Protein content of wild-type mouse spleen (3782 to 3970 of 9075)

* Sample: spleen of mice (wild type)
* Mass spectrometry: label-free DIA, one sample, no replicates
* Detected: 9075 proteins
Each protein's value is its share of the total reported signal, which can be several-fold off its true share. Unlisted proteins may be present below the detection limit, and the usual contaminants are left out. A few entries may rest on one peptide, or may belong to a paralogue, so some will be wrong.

Probable ATP-dependent RNA helicase DDX41 (Ddx41) [Q91VN6]: 22 ppm; X-linked lymphocyte-regulated protein 5C (Xlr5c) [Q9JJR2]: 22 ppm; Cofilin-2 (Cfl2) [P45591]: 22 ppm; WD repeat-containing protein 76 (Wdr76) [A6PWY4]: 22 ppm; LIM domain and actin-binding protein 1 (Lima1) [Q9ERG0]: 22 ppm; Forkhead box protein P1 (Foxp1) [P58462]: 22 ppm; E3 ubiquitin-protein ligase DTX3L (Dtx3l) [Q3UIR3]: 22 ppm; cGMP-dependent 3',5'-cyclic phosphodiesterase (Pde2a) [Q922S4]: 22 ppm; Ubiquitin-conjugating enzyme E2 A (Ube2a) [Q9Z255]: 22 ppm; SNARE-associated protein Snapin (Snapin) [Q9Z266]: 22 ppm; Large ribosomal subunit protein uL22m (Mrpl22) [Q8BU88]: 22 ppm; Trafficking protein particle complex subunit 13 (Trappc13) [Q3TIR1]: 22 ppm; F-box-like/WD repeat-containing protein TBL1X (Tbl1x) [Q9QXE7]: 22 ppm; HBS1-like protein (Hbs1l) [Q69ZS7]: 22 ppm; Dynamin-3 (Dnm3) [Q8BZ98]: 22 ppm; Protein Dr1 (Dr1) [Q91WV0]: 22 ppm; Ribosomal oxygenase 2 (Riox2) [Q8CD15]: 22 ppm; Surfeit locus protein 6 (Surf6) [P70279]: 22 ppm; Arf-GAP with coiled-coil, ANK repeat and PH domain-containing protein 2 (Acap2) [Q6ZQK5]: 22 ppm; V-type proton ATPase subunit S1 (Atp6ap1) [Q9R1Q9]: 22 ppm; Myosin-7 (Myh7) [Q91Z83]: 22 ppm; Cytochrome b (Mt-Cyb) [P00158]: 22 ppm; Microsomal glutathione S-transferase 1 (Mgst1) [Q91VS7]: 22 ppm; DDB1- and CUL4-associated factor 13 (Dcaf13) [Q6PAC3]: 22 ppm; Nuclear valosin-containing protein-like (Nvl) [Q9DBY8]: 22 ppm; E3 ubiquitin-protein ligase RMND5A (Rmnd5a) [Q80YQ8]: 22 ppm; Threonine--tRNA ligase 2, cytoplasmic (Tars3) [Q8BLY2]: 22 ppm.
Cilia- and flagella-associated protein 20 (Cfap20) [Q8BTU1]: 22 ppm; Tuftelin-interacting protein 11 (Tfip11) [Q9ERA6]: 22 ppm; Deoxyguanosine kinase, mitochondrial (Dguok) [Q9QX60]: 22 ppm; Muskelin (Mkln1) [O89050]: 22 ppm; COMM domain-containing protein 9 (Commd9) [Q8K2Q0]: 22 ppm; Complement factor B (Cfb) [P04186]: 22 ppm; GTPase KRas (Kras) [P32883]: 22 ppm; Syntaxin-2 (Stx2) [Q00262]: 22 ppm; Glomulin (Glmn) [Q8BZM1]: 22 ppm; Sentrin-specific protease 6 (Senp6) [Q6P7W0]: 22 ppm; Zinc finger protein 638 (Znf638) [Q61464]: 22 ppm; Multidrug resistance-associated protein 1 (Abcc1) [O35379]: 22 ppm; Endoplasmic reticulum membrane protein complex subunit 7 (Emc7) [Q9EP72]: 22 ppm; Mini-chromosome maintenance complex-binding protein (Mcmbp) [Q8R3C0]: 22 ppm; Leukocyte antigen CD37 (Cd37) [Q61470]: 22 ppm; KH domain-containing, RNA-binding, signal transduction-associated protein 3 (Khdrbs3) [Q9R226]: 22 ppm; Protein OS-9 (Os9) [Q8K2C7]: 22 ppm; tRNA (guanine(10)-N(2))-methyltransferase TRMT11 (Trmt11) [Q9CWH5]: 22 ppm; Proto-oncogene tyrosine-protein kinase LCK (Lck) [P06240]: 22 ppm; FYN-binding protein 1 (Fyb1) [O35601]: 22 ppm; Set1/Ash2 histone methyltransferase complex subunit ASH2 (Ash2l) [Q91X20]: 22 ppm; Chromosome alignment-maintaining phosphoprotein 1 (Champ1) [Q8K327]: 22 ppm; Holocytochrome c-type synthase (Hccs) [P53702]: 22 ppm; Deaminated glutathione amidase (Nit1) [Q8VDK1]: 22 ppm; Divergent protein kinase domain 2A (Dipk2a) [Q3USZ8]: 22 ppm; Structural maintenance of chromosomes protein 5 (Smc5) [Q8CG46]: 22 ppm; Cation-independent mannose-6-phosphate receptor (Igf2r) [Q07113]: 22 ppm.
Glycerol-3-phosphate dehydrogenase [NAD(+)], cytoplasmic (Gpd1) [P13707]: 22 ppm; Actin-binding LIM protein 1 (Ablim1) [Q8K4G5]: 22 ppm; Probable leucine--tRNA ligase, mitochondrial (Lars2) [Q8VDC0]: 22 ppm; Ribonuclease P protein subunit p25-like protein (Rpp25l) [Q99JH1]: 22 ppm; G1/S-specific cyclin-D3 (Ccnd3) [P30282]: 22 ppm; Intercellular adhesion molecule 2 (Icam2) [P35330]: 22 ppm; Ataxin-7-like protein 3B (Atxn7l3b) [Q3UD01]: 22 ppm; Deubiquitinating protein VCPIP1 (Vcpip1) [Q8CDG3]: 21 ppm; Protein disulfide-isomerase A2 (Pdia2) [D3Z6P0]: 21 ppm; Serine/threonine-protein phosphatase 6 regulatory ankyrin repeat subunit B (Ankrd44) [B2RXR6]: 21 ppm; RRP15-like protein (Rrp15) [Q9CYX7]: 21 ppm; Oxysterol-binding protein-related protein 11 (Osbpl11) [Q8CI95]: 21 ppm; Trafficking protein particle complex subunit 2-like protein (Trappc2l) [Q9JME7]: 21 ppm; Brefeldin A-inhibited guanine nucleotide-exchange protein 2 (Arfgef2) [A2A5R2]: 21 ppm; Cyclin-dependent kinase 4 inhibitor C (Cdkn2c) [Q60772]: 21 ppm; COX assembly mitochondrial protein homolog (Cmc1) [Q9CPZ8]: 21 ppm; Tyrosine-protein phosphatase non-receptor type 12 (Ptpn12) [P35831]: 21 ppm; Integrator complex subunit 14 (Ints14) [Q8R3P6]: 21 ppm; E3 ubiquitin-protein ligase listerin (Ltn1) [Q6A009]: 21 ppm; Arfaptin-1 (Arfip1) [G5E8V9]: 21 ppm; Copine-8 (Cpne8) [Q9DC53]: 21 ppm; SUN domain-containing protein 1 (Sun1) [Q9D666]: 21 ppm; Cytochrome c oxidase assembly factor 6 homolog (Coa6) [Q8BGD8]: 21 ppm; Serine/threonine-protein kinase haspin (Haspin) [Q9Z0R0]: 21 ppm; Vacuolar protein sorting-associated protein 11 homolog (Vps11) [Q91W86]: 21 ppm; Exopolyphosphatase PRUNE1 (Prune1) [Q8BIW1]: 21 ppm; Outer kinetochore KNL1 complex subunit ZWINT (Zwint) [Q9CQU5]: 21 ppm.
Serine/threonine-protein kinase 17B (Stk17b) [Q8BG48]: 21 ppm; Mitochondrial inner membrane protein OXA1L (Oxa1l) [Q8BGA9]: 21 ppm; Hyaluronan mediated motility receptor (Hmmr) [Q00547]: 21 ppm; Collagen alpha-2(I) chain (Col1a2) [Q01149]: 21 ppm; WASH complex subunit 2 (Washc2) [Q6PGL7]: 21 ppm; Protein lin-7 homolog A (Lin7a) [Q8JZS0]: 21 ppm; Unconventional myosin-If (Myo1f) [P70248]: 21 ppm; Centromere protein H (Cenph) [Q9QYM8]: 21 ppm; ATPase family AAA domain-containing protein 5 (Atad5) [Q4QY64]: 21 ppm; Large ribosomal subunit protein uL11m (Mrpl11) [Q9CQF0]: 21 ppm; Pyridoxal kinase (Pdxk) [Q8K183]: 21 ppm; RAS protein activator like-3 (Rasal3) [Q8C2K5]: 21 ppm; Notchless protein homolog 1 (Nle1) [Q8VEJ4]: 21 ppm; Guanine nucleotide-binding protein G(I)/G(S)/G(O) subunit gamma-10 (Gng10) [Q9CXP8]: 21 ppm; N-myc-interactor (Nmi) [O35309]: 21 ppm; Death-inducer obliterator 1 (Dido1) [Q8C9B9]: 21 ppm; Poly(A) RNA polymerase, mitochondrial (Mtpap) [Q9D0D3]: 21 ppm; ATP-binding cassette sub-family C member 9 (Abcc9) [P70170]: 21 ppm; Ribosome biogenesis protein NSA2 homolog (Nsa2) [Q9CR47]: 21 ppm; Vesicle transport protein GOT1B (Golt1b) [Q9CR60]: 21 ppm; Ran-binding protein 9 (Ranbp9) [P69566]: 21 ppm; Tumor protein p53-inducible protein 11 (Trp53i11) [Q4QQM4]: 21 ppm; BolA-like protein 3 (Bola3) [Q8CEI1]: 21 ppm; Peptidyl-prolyl cis-trans isomerase G (Ppig) [A2AR02]: 21 ppm; Isochorismatase domain-containing protein 2A (Isoc2a) [P85094]: 21 ppm; ATPase family AAA domain-containing protein 2 (Atad2) [Q8CDM1]: 21 ppm; ADP-ribosyl cyclase/cyclic ADP-ribose hydrolase 1 (Cd38) [P56528]: 21 ppm.
Dehydrogenase/reductase SDR family member 7 (Dhrs7) [Q9CXR1]: 21 ppm; Charged multivesicular body protein 1a (Chmp1a) [Q921W0]: 21 ppm; Protein unc-13 homolog D (Unc13d) [B2RUP2]: 21 ppm; Phosphatidylinositol-3,5-bisphosphate 3-phosphatase MTMR6 (Mtmr6) [Q8VE11]: 21 ppm; Tyrosine-protein phosphatase non-receptor type 7 (Ptpn7) [Q8BUM3]: 21 ppm; YEATS domain-containing protein 4 (Yeats4) [Q9CR11]: 21 ppm; Sorting nexin-17 (Snx17) [Q8BVL3]: 21 ppm; Guided entry of tail-anchored proteins factor CAMLG (Camlg) [P49070]: 21 ppm; Unconventional myosin-Id (Myo1d) [Q5SYD0]: 21 ppm; UPF0688 protein C1orf174 homolog (C1orf174) [Q80WR5]: 21 ppm; Ras-related protein Rab-9A (Rab9a) [Q9R0M6]: 21 ppm; Mitogen-activated protein kinase kinase kinase kinase 5 (Map4k5) [Q8BPM2]: 21 ppm; ATP-binding cassette sub-family B member 6 (Abcb6) [Q9DC29]: 21 ppm; RNA N(6)-adenosine-methyltransferase METTL16 (Mettl16) [Q9CQG2]: 21 ppm; Ataxin-3 (Atxn3) [Q9CVD2]: 21 ppm; Abasic site processing protein HMCES (Hmces) [Q8R1M0]: 21 ppm; Macrophage receptor MARCO (Marco) [Q60754]: 21 ppm; Class II histocompatibility antigen, M alpha chain (H2-DMa) [P28078]: 21 ppm; Decorin (Dcn) [P28654]: 21 ppm; Solute carrier family 35 member B1 (Slc35b1) [P97858]: 21 ppm; RNA-binding motif, single-stranded-interacting protein 1 (Rbms1) [Q91W59]: 21 ppm; GA-binding protein subunit beta-2 (Gabpb2) [P81069]: 21 ppm; Thioredoxin domain-containing protein 15 (Txndc15) [Q6P6J9]: 21 ppm; ATP synthase F(0) complex subunit a (Mtatp6) [P00848]: 21 ppm; Cytohesin-4 (Cyth4) [Q80YW0]: 21 ppm; NPC intracellular cholesterol transporter 1 (Npc1) [O35604]: 21 ppm; Anaphase-promoting complex subunit 7 (Anapc7) [Q9WVM3]: 21 ppm.
E3 ubiquitin-protein transferase MAEA (Maea) [Q4VC33]: 21 ppm; Dysferlin (Dysf) [Q9ESD7]: 21 ppm; Armadillo repeat-containing protein 6 (Armc6) [Q8BNU0]: 21 ppm; Guanine nucleotide-binding protein G(I)/G(S)/G(O) subunit gamma-12 (Gng12) [Q9DAS9]: 21 ppm; SWI/SNF-related matrix-associated actin-dependent regulator of chromatin subfamily A containing DEAD/H box 1 (Smarcad1) [Q04692]: 21 ppm; Serine/Arginine-related protein 53 (Rsrc1) [Q9DBU6]: 21 ppm; Disco-interacting protein 2 homolog A (Dip2a) [Q8BWT5]: 21 ppm; Protein AMBP (Ambp) [Q07456]: 21 ppm; Schlafen family member 9 (Slfn9) [B1ARD6]: 21 ppm; Ras-related GTP-binding protein D (Rragd) [Q7TT45]: 21 ppm; Nuclear cap-binding protein subunit 3 (Ncbp3) [Q8BZR9]: 21 ppm; Coiled-coil domain-containing protein 50 (Ccdc50) [Q810U5]: 21 ppm; Bifunctional UDP-N-acetylglucosamine 2-epimerase/N-acetylmannosamine kinase (Gne) [Q91WG8]: 21 ppm; General transcription factor IIE subunit 1 (Gtf2e1) [Q9D0D5]: 21 ppm; Forkhead box protein K1 (Foxk1) [P42128]: 21 ppm; Protein mono-ADP-ribosyltransferase PARP16 (Parp16) [Q7TMM8]: 21 ppm; Protein Hikeshi (Hikeshi) [Q9DD02]: 21 ppm; Complement C4-B (C4b) [P01029]: 21 ppm; Rho GTPase-activating protein 30 (Arhgap30) [Q640N3]: 21 ppm; Inactive ubiquitin thioesterase OTULINL (Otulinl) [Q3TVP5]: 21 ppm; FYVE, RhoGEF and PH domain-containing protein 2 (Fgd2) [Q8BY35]: 21 ppm; Elongin-A (Eloa) [Q8CB77]: 21 ppm; Protein CLN8 (Cln8) [Q9QUK3]: 21 ppm; NF-kappa-B inhibitor beta (Nfkbib) [Q60778]: 21 ppm; Trafficking protein particle complex subunit 6B (Trappc6b) [Q9D289]: 21 ppm; Cytochrome b5 reductase 4 (Cyb5r4) [Q3TDX8]: 21 ppm; Protein misato homolog 1 (Msto1) [Q2YDW2]: 21 ppm.
RNA-binding motif, single-stranded-interacting protein 2 (Rbms2) [Q8VC70]: 21 ppm; Dolichol-phosphate mannosyltransferase subunit 3 (Dpm3) [Q9D1Q4]: 21 ppm; BRISC and BRCA1-A complex member 1 (Babam1) [Q3UI43]: 21 ppm; COMM domain-containing protein 1 (Commd1) [Q8K4M5]: 21 ppm; Activating signal cointegrator 1 complex subunit 3 (Ascc3) [E9PZJ8]: 21 ppm; Stimulator of interferon genes protein (Sting1) [Q3TBT3]: 21 ppm; Endoplasmic reticulum-Golgi intermediate compartment protein 3 (Ergic3) [Q9CQE7]: 21 ppm; B-cell receptor-associated protein 29 (Bcap29) [Q61334]: 21 ppm; Basement membrane-specific heparan sulfate proteoglycan core protein (Hspg2) [Q05793]: 21 ppm; ER degradation-enhancing alpha-mannosidase-like protein 2 (Edem2) [Q8BJT9]: 21 ppm; Large ribosomal subunit protein mL38 (Mrpl38) [Q8K2M0]: 21 ppm; NADH dehydrogenase [ubiquinone] 1 alpha subcomplex subunit 6 (Ndufa6) [Q9CQZ5]: 20 ppm; ATP-dependent DNA helicase DDX31 (Ddx31) [Q6NZQ2]: 20 ppm; H/ACA ribonucleoprotein complex subunit 2 (Nhp2) [Q9CRB2]: 20 ppm; Mitochondrial nicotinamide adenine dinucleotide transporter SLC25A51 (Slc25a51) [Q5HZI9]: 20 ppm; Chromodomain-helicase-DNA-binding protein 1-like (Chd1l) [Q9CXF7]: 20 ppm; Pleckstrin homology domain-containing family H member 1 (Plekhh1) [Q80TI1]: 20 ppm; Mannose-6-phosphate isomerase (Mpi) [Q924M7]: 20 ppm; Palmitoyl-protein thioesterase ABHD10, mitochondrial (Abhd10) [Q6PE15]: 20 ppm; N-terminal Xaa-Pro-Lys N-methyltransferase 1 (Ntmt1) [Q8R2U4]: 20 ppm; Plastin-1 (Pls1) [Q3V0K9]: 20 ppm; TAF5-like RNA polymerase II p300/CBP-associated factor-associated factor 65 kDa subunit 5L (Taf5l) [Q91WQ5]: 20 ppm; Dual specificity tyrosine-phosphorylation-regulated kinase 1A (Dyrk1a) [Q61214]: 20 ppm; Caspase-7 (Casp7) [P97864]: 20 ppm; Phosphatidylinositol 3,4,5-trisphosphate-dependent Rac exchanger 1 protein (Prex1) [Q69ZK0]: 20 ppm; FAD synthase (Flad1) [Q8R123]: 20 ppm; GDP-mannose 4,6 dehydratase (Gmds) [Q8K0C9]: 20 ppm.